**Os07g0187300 (Glycine-rich RNA-binding protein-like), Oryza sativa**

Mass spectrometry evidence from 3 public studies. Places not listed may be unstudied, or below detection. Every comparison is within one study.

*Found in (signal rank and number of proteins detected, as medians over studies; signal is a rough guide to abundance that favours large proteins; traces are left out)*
leaf — no. 1600 of 7700 (2 studies, 1200 to 2100)
cultured cells — no. 1100 of 1900 (1 study)
seed — no. 3900 of 6000 (1 study)

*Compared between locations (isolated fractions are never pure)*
Oryza sativa; seed vs leaf: 2.9x lower (n=3)